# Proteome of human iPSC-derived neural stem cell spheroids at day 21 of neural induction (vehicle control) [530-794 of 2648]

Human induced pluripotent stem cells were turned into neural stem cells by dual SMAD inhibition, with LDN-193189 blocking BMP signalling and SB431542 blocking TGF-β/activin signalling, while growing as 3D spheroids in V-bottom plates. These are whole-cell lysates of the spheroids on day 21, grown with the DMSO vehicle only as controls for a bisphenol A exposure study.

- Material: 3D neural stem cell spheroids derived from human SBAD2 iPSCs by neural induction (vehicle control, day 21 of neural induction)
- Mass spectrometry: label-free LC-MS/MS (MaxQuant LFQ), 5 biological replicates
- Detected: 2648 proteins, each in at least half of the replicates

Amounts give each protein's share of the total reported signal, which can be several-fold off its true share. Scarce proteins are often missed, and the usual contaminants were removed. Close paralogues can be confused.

530. CS, Citrate synthase, mitochondrial; 0.032%
531. UBE2I, SUMO-conjugating enzyme UBC9; 0.032%
532. U2AF2, Splicing factor U2AF 65 kDa subunit; 0.032%
533. SOD1, Superoxide dismutase [Cu-Zn]; 0.032%
534. RAB1A, Ras-related protein Rab-1A; 0.032%
535. RPS15A, Small ribosomal subunit protein uS8; 0.031%
536. HNRNPAB, Heterogeneous nuclear ribonucleoprotein A/B; 0.031%
537. ACTL6A, Actin-like protein 6A; 0.031%
538. G3BP2, Ras GTPase-activating protein-binding protein 2; 0.031%
539. EIF3E, Eukaryotic translation initiation factor 3 subunit E; 0.031%
540. VDAC3, Non-selective voltage-gated ion channel VDAC3; 0.031%
541. FUBP3, Far upstream element-binding protein 3; 0.031%
542. SF3A3, Splicing factor 3A subunit 3; 0.031%
543. SMARCA5, SWI/SNF-related matrix-associated actin-dependent regulator of chromatin subfamily A member 5; 0.03%
544. RPL21, Large ribosomal subunit protein eL21; 0.03%
545. ATP5PD, ATP synthase peripheral stalk subunit d, mitochondrial; 0.03%
546. KLC1, Kinesin light chain 1; 0.03%
547. YARS1, Tyrosine--tRNA ligase, cytoplasmic; 0.03%
548. MAPK1, Mitogen-activated protein kinase 1; 0.03%
549. TLN1, Talin-1; 0.03%
550. CALU, Calumenin; 0.03%
551. PFDN2, Prefoldin subunit 2; 0.03%
552. U2AF1/U2AF1L4, Splicing factor U2AF 35 kDa subunit; 0.03%
553. EIF3B, Eukaryotic translation initiation factor 3 subunit B; 0.03%
554. CTPS1, CTP synthase 1; 0.03%
555. KARS1, Lysine--tRNA ligase; 0.029%
556. NUTF2, Nuclear transport factor 2; 0.029%
557. VPS35, Vacuolar protein sorting-associated protein 35; 0.029%
558. PCNP, PEST proteolytic signal-containing nuclear protein; 0.029%
559. COPB2, Coatomer subunit beta'; 0.029%
560. FH, Fumarate hydratase, mitochondrial; 0.029%
561. ERP29, Endoplasmic reticulum resident protein 29; 0.029%
562. PSMA3, Proteasome subunit alpha type-3; 0.029%
563. PSMD3, 26S proteasome non-ATPase regulatory subunit 3; 0.029%
564. IARS1, Isoleucine--tRNA ligase, cytoplasmic; 0.029%
565. RAB10, Ras-related protein Rab-10; 0.029%
566. CSDE1, Cold shock domain-containing protein E1; 0.029%
567. CAD, Multifunctional protein CAD; 0.029%
568. WARS1, Tryptophan--tRNA ligase, cytoplasmic; 0.029%
569. GLDC, Glycine dehydrogenase (decarboxylating), mitochondrial; 0.029%
570. WNT8B, Protein Wnt-8b; 0.028%
571. MYL12A/MYL12B, Myosin regulatory light chain 12A; 0.028%
572. HNRNPH2, Heterogeneous nuclear ribonucleoprotein H2; 0.028%
573. PSMB1, Proteasome subunit beta type-1; 0.028%
574. CBX1, Chromobox protein homolog 1; 0.028%
575. RRM1, Ribonucleoside-diphosphate reductase large subunit; 0.028%
576. PDHB, Pyruvate dehydrogenase E1 component subunit beta, mitochondrial; 0.028%
577. RAB6A, Ras-related protein Rab-6A; 0.028%
578. RPA2, Replication protein A 32 kDa subunit; 0.028%
579. PSMD4, 26S proteasome non-ATPase regulatory subunit 4; 0.028%
580. SGTA, Small glutamine-rich tetratricopeptide repeat-containing protein alpha; 0.028%
581. ENO2, Gamma-enolase; 0.028%
582. VAT1, Synaptic vesicle membrane protein VAT-1 homolog; 0.028%
583. SF1, Splicing factor 1; 0.028%
584. PLIN3, Perilipin-3; 0.028%
585. CTBP2, C-terminal-binding protein 2; 0.027%
586. FXR1, RNA-binding protein FXR1; 0.027%
587. ARPC3, Actin-related protein 2/3 complex subunit 3; 0.027%
588. RPL13A, Large ribosomal subunit protein uL13; 0.027%
589. LLGL1, Lethal(2) giant larvae protein homolog 1; 0.027%
590. VARS1, Valine--tRNA ligase; 0.027%
591. SH3BGRL, Adapter SH3BGRL; 0.027%
592. DCTN2, Dynactin subunit 2; 0.027%
593. RPL27A, Large ribosomal subunit protein uL15; 0.027%
594. COPB1, Coatomer subunit beta; 0.027%
595. TRA2B, Transformer-2 protein homolog beta; 0.027%
596. TXNRD1, Thioredoxin reductase 1, cytoplasmic; 0.027%
597. CTNND1, Catenin delta-1; 0.027%
598. PSMB2, Proteasome subunit beta type-2; 0.027%
599. PPP2CA, Serine/threonine-protein phosphatase 2A catalytic subunit alpha isoform; 0.027%
600. RBM8A, RNA-binding protein 8A; 0.026%
601. MARS1, Methionine--tRNA ligase, cytoplasmic; 0.026%
602. RCN2, Reticulocalbin-2; 0.026%
603. RPL27, Large ribosomal subunit protein eL27; 0.026%
604. GARS1, Glycine--tRNA ligase; 0.026%
605. EIF4G2, Eukaryotic translation initiation factor 4 gamma 2; 0.026%
606. UBAP2L, Ubiquitin-associated protein 2-like; 0.026%
607. RO60, RNA-binding protein RO60; 0.026%
608. NACA, Nascent polypeptide-associated complex subunit alpha, muscle-specific form; 0.026%
609. ACTN1, Alpha-actinin-1; 0.026%
610. RPL29, Large ribosomal subunit protein eL29; 0.026%
611. SNRPA, U1 small nuclear ribonucleoprotein A; 0.026%
612. ATXN2L, Ataxin-2-like protein; 0.026%
613. RNH1, Ribonuclease inhibitor; 0.026%
614. PRDX4, Peroxiredoxin-4; 0.026%
615. UBE2V1, Ubiquitin-conjugating enzyme E2 variant 1; 0.026%
616. CELF1, CUGBP Elav-like family member 1; 0.026%
617. RPL19, Large ribosomal subunit protein eL19; 0.026%
618. ESD, S-formylglutathione hydrolase; 0.025%
619. RPS26/RPS26P11, Small ribosomal subunit protein eS26; 0.025%
620. SKP1, S-phase kinase-associated protein 1; 0.025%
621. KPNA2, Importin subunit alpha-1; 0.025%
622. LRRC47, Leucine-rich repeat-containing protein 47; 0.025%
623. SON, Protein SON; 0.025%
624. AKR7A2, Aflatoxin B1 aldehyde reductase member 2; 0.025%
625. PSMD13, 26S proteasome non-ATPase regulatory subunit 13; 0.025%
626. TCEA1, Transcription elongation factor A protein 1; 0.025%
627. CDK1, Cyclin-dependent kinase 1; 0.025%
628. GCN1, Stalled ribosome sensor GCN1; 0.025%
629. ALDH18A1, Delta-1-pyrroline-5-carboxylate synthase; 0.025%
630. RPL28, Large ribosomal subunit protein eL28; 0.025%
631. USP7, Ubiquitin carboxyl-terminal hydrolase 7; 0.025%
632. TAGLN3, Transgelin-3; 0.025%
633. RPS28, Small ribosomal subunit protein eS28; 0.025%
634. ALDOC, Fructose-bisphosphate aldolase C; 0.025%
635. RPL9, Large ribosomal subunit protein uL6; 0.025%
636. EIF3L, Eukaryotic translation initiation factor 3 subunit L; 0.025%
637. AKAP12, A-kinase anchor protein 12; 0.024%
638. GAP43, Neuromodulin; 0.024%
639. SNRPF, Small nuclear ribonucleoprotein F; 0.024%
640. POR, NADPH--cytochrome P450 reductase; 0.024%
641. PPP1R12A, Protein phosphatase 1 regulatory subunit 12A; 0.024%
642. YTHDF2, YTH domain-containing family protein 2; 0.024%
643. RBM25, RNA-binding protein 25; 0.024%
644. CLTA, Clathrin light chain A; 0.024%
645. NUP210, Nuclear pore membrane glycoprotein 210; 0.024%
646. UGP2, UTP--glucose-1-phosphate uridylyltransferase; 0.024%
647. QARS1, Glutamine--tRNA ligase; 0.024%
648. HDGFL2, Hepatoma-derived growth factor-related protein 2; 0.024%
649. CNN2, Calponin-2; 0.024%
650. TXNL1, Thioredoxin-like protein 1; 0.024%
651. EIF4H, Eukaryotic translation initiation factor 4H; 0.024%
652. ADAR, Double-stranded RNA-specific adenosine deaminase; 0.024%
653. CKAP5, Cytoskeleton-associated protein 5; 0.024%
654. PPM1G, Protein phosphatase 1G; 0.023%
655. BANF1, Barrier-to-autointegration factor; 0.023%
656. PHF6, PHD finger protein 6; 0.023%
657. EEF1B2, Elongation factor 1-beta; 0.023%
658. DLD, Dihydrolipoyl dehydrogenase, mitochondrial; 0.023%
659. YLPM1, YLP motif-containing protein 1; 0.023%
660. LTA4H, Leukotriene A-4 hydrolase; 0.023%
661. UQCRC2, Cytochrome b-c1 complex subunit 2, mitochondrial; 0.023%
662. CPNE3, Copine-3; 0.023%
663. ALDH9A1, 4-trimethylaminobutyraldehyde dehydrogenase; 0.023%
664. RPL36, Large ribosomal subunit protein eL36; 0.023%
665. SH3BGRL3, SH3 domain-binding glutamic acid-rich-like protein 3; 0.023%
666. SNX2, Sorting nexin-2; 0.023%
667. EWSR1, RNA-binding protein EWS; 0.023%
668. CHMP4B, Charged multivesicular body protein 4b; 0.023%
669. ADNP, Activity-dependent neuroprotector homeobox protein; 0.023%
670. NARS1, Asparagine--tRNA ligase, cytoplasmic; 0.023%
671. PSMD12, 26S proteasome non-ATPase regulatory subunit 12; 0.023%
672. PAFAH1B2, Platelet-activating factor acetylhydrolase IB subunit alpha2; 0.023%
673. GSTM2, Glutathione S-transferase Mu 2; 0.023%
674. HK1, Hexokinase-1; 0.023%
675. SMC4, Structural maintenance of chromosomes protein 4; 0.023%
676. BZW1, eIF5-mimic protein 2; 0.023%
677. NCAM1, Neural cell adhesion molecule 1; 0.023%
678. ITGB1, Integrin beta-1; 0.023%
679. RPS25, Small ribosomal subunit protein eS25; 0.023%
680. CNP, 2',3'-cyclic-nucleotide 3'-phosphodiesterase; 0.023%
681. IPO7, Importin-7; 0.023%
682. CTSB, Cathepsin B; 0.023%
683. TBCB, Tubulin-folding cofactor B; 0.023%
684. NIPSNAP1, Protein NipSnap homolog 1; 0.023%
685. ACADM, Medium-chain specific acyl-CoA dehydrogenase, mitochondrial; 0.023%
686. MACF1, Microtubule-actin cross-linking factor 1, isoforms 1/2/3/4/5; 0.022%
687. DSTN, Destrin; 0.022%
688. UPF1, Regulator of nonsense transcripts 1; 0.022%
689. ATP5F1C, ATP synthase F(1) complex subunit gamma, mitochondrial; 0.022%
690. FEN1, Flap endonuclease 1; 0.022%
691. GSN, Gelsolin; 0.022%
692. SART3, Spliceosome associated factor 3, U4/U6 recycling protein; 0.022%
693. NEFM, Neurofilament medium polypeptide; 0.022%
694. SCRN1, Secernin-1; 0.022%
695. RANBP2, E3 SUMO-protein ligase RanBP2; 0.022%
696. EPB41, Protein 4.1; 0.022%
697. PRDX5, Peroxiredoxin-5, mitochondrial; 0.022%
698. EIF6, Eukaryotic translation initiation factor 6; 0.022%
699. USO1, General vesicular transport factor p115; 0.022%
700. PFKL, ATP-dependent 6-phosphofructokinase, liver type; 0.022%
701. SARS1, Serine--tRNA ligase, cytoplasmic; 0.022%
702. CSRP2, Cysteine and glycine-rich protein 2; 0.022%
703. BAX, Apoptosis regulator BAX; 0.021%
704. SMARCA4, SWI/SNF-related matrix-associated actin-dependent regulator of chromatin subfamily A member 4; 0.021%
705. DYNC1I2, Cytoplasmic dynein 1 intermediate chain 2; 0.021%
706. AP2A1, AP-2 complex subunit alpha-1; 0.021%
707. SCP2, Sterol carrier protein 2; 0.021%
708. SUCLA2, Succinate--CoA ligase [ADP-forming] subunit beta, mitochondrial; 0.021%
709. CIRBP, Cold-inducible RNA-binding protein; 0.021%
710. ARF5, ADP-ribosylation factor 5; 0.021%
711. SMS, Spermine synthase; 0.021%
712. NSF, Vesicle-fusing ATPase; 0.021%
713. PGLS, 6-phosphogluconolactonase; 0.021%
714. SLC25A13, Electrogenic aspartate/glutamate antiporter SLC25A13, mitochondrial; 0.021%
715. RPL10A, Large ribosomal subunit protein uL1; 0.021%
716. FAM98B, Protein FAM98B; 0.021%
717. QDPR, Dihydropteridine reductase; 0.021%
718. ELOC, Elongin-C; 0.021%
719. PPIL1, Peptidyl-prolyl cis-trans isomerase-like 1; 0.021%
720. SRP72, Signal recognition particle subunit SRP72; 0.021%
721. GNB2, Guanine nucleotide-binding protein G(I)/G(S)/G(T) subunit beta-2; 0.021%
722. EIF3I, Eukaryotic translation initiation factor 3 subunit I; 0.021%
723. ACTR2, Actin-related protein 2; 0.021%
724. DCX, Neuronal migration protein doublecortin; 0.021%
725. LSM6, U6 snRNA-associated Sm-like protein LSm6; 0.021%
726. RPN2, Dolichyl-diphosphooligosaccharide--protein glycosyltransferase subunit 2; 0.021%
727. OGA, Protein O-GlcNAcase; 0.021%
728. BCAP31, B-cell receptor-associated protein 31; 0.02%
729. PYGB, Glycogen phosphorylase, brain form; 0.02%
730. KRT8, Keratin, type II cytoskeletal 8; 0.02%
731. ACOT7, Cytosolic acyl coenzyme A thioester hydrolase; 0.02%
732. KTN1, Kinectin; 0.02%
733. TMED10, Transmembrane emp24 domain-containing protein 10; 0.02%
734. IRGQ, Immunity-related GTPase family Q protein; 0.02%
735. SOX2, Transcription factor SOX-2; 0.02%
736. MTCH2, Mitochondrial carrier homolog 2; 0.02%
737. RPS15, Small ribosomal subunit protein uS19; 0.02%
738. ARF4, ADP-ribosylation factor 4; 0.02%
739. SORD, Sorbitol dehydrogenase; 0.02%
740. PSMB4, Proteasome subunit beta type-4; 0.02%
741. GOT1, Aspartate aminotransferase, cytoplasmic; 0.02%
742. SDCBP, Syntenin-1; 0.02%
743. SLC25A1, Tricarboxylate transport protein, mitochondrial; 0.02%
744. EIF4A2, Eukaryotic initiation factor 4A-II; 0.02%
745. EIF5, Eukaryotic translation initiation factor 5; 0.02%
746. NDUFS1, NADH-ubiquinone oxidoreductase 75 kDa subunit, mitochondrial; 0.02%
747. RPS13, Small ribosomal subunit protein uS15; 0.02%
748. COPS4, COP9 signalosome complex subunit 4; 0.02%
749. GPC4, Glypican-4; 0.02%
750. FBL, rRNA 2'-O-methyltransferase fibrillarin; 0.02%
751. ATP6V1A, V-type proton ATPase catalytic subunit A; 0.02%
752. RTRAF, RNA transcription, translation and transport factor protein; 0.02%
753. CIAPIN1, Anamorsin; 0.02%
754. EIF2S1, Eukaryotic translation initiation factor 2 subunit 1; 0.02%
755. CSNK2B, Casein kinase II subunit beta; 0.02%
756. SUGT1, Protein SGT1 homolog; 0.02%
757. RAB7A, Ras-related protein Rab-7a; 0.02%
758. COX4I1, Cytochrome c oxidase subunit 4 isoform 1, mitochondrial; 0.02%
759. RPL18A, Large ribosomal subunit protein eL20; 0.02%
760. CETN2, Centrin-2; 0.02%
761. MAGOHB, Protein mago nashi homolog 2; 0.02%
762. ALYREF, THO complex subunit 4; 0.02%
763. TMX1, Thioredoxin-related transmembrane protein 1; 0.02%
764. ALDH6A1, Methylmalonate-semialdehyde/malonate-semialdehyde dehydrogenase [acylating], mitochondrial; 0.02%
765. TSN, Translin; 0.019%
766. SDHA, Succinate dehydrogenase [ubiquinone] flavoprotein subunit, mitochondrial; 0.019%
767. RPL17, Large ribosomal subunit protein uL22; 0.019%
768. DDX46, Probable ATP-dependent RNA helicase DDX46; 0.019%
769. GFPT1, Glutamine--fructose-6-phosphate aminotransferase [isomerizing] 1; 0.019%
770. PSMD14, 26S proteasome non-ATPase regulatory subunit 14; 0.019%
771. COPG2, Coatomer subunit gamma-2; 0.019%
772. RBM39, RNA-binding protein 39; 0.019%
773. ALDH3A2, Aldehyde dehydrogenase family 3 member A2; 0.019%
774. DYNC1LI1, Cytoplasmic dynein 1 light intermediate chain 1; 0.019%
775. TIA1, Cytotoxic granule associated RNA binding protein TIA1; 0.019%
776. CSNK2A1/CSNK2A3, Casein kinase II subunit alpha; 0.019%
777. TOP2A, DNA topoisomerase 2-alpha; 0.019%
778. MFAP2, Microfibrillar-associated protein 2; 0.019%
779. MAGED2, Melanoma-associated antigen D2; 0.019%
780. TRAP1, Heat shock protein 75 kDa, mitochondrial; 0.019%
781. MACROH2A1, Core histone macro-H2A.1; 0.019%
782. UBQLN4, Ubiquilin-4; 0.019%
783. ANP32E, Acidic leucine-rich nuclear phosphoprotein 32 family member E; 0.019%
784. PABPN1, Polyadenylate-binding protein 2; 0.019%
785. PDHA1, Pyruvate dehydrogenase E1 component subunit alpha, somatic form, mitochondrial; 0.019%
786. KPNA4, Importin subunit alpha-3; 0.019%
787. CDC5L, Cell division cycle 5-like protein; 0.019%
788. IST1, IST1 homolog; 0.019%
789. DNAJC7, DnaJ homolog subfamily C member 7; 0.019%
790. CENPV, Centromere protein V; 0.018%
791. NOVA2, RNA-binding protein Nova-2; 0.018%
792. XPO5, Exportin-5; 0.018%
793. MYEF2, Myelin expression factor 2; 0.018%
794. ATP5MG, ATP synthase F(0) complex subunit g, mitochondrial; 0.018%